Bos taurus Formin like 1 (FMNL1)

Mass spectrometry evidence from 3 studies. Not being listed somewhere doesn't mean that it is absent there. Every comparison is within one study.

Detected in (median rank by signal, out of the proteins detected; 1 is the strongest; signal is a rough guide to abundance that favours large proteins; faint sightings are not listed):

  peripheral blood lymphocytes  rank 280 of 1900 (1 study)
  milk somatic cells  rank 400 of 1500 (1 study)

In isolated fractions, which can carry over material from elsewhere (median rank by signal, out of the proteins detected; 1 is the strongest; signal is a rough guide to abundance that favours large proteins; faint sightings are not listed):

  BL20 cells, extracellular vesicles (Bos taurus with Theileria annulata)  rank 95 of 810 (1 study)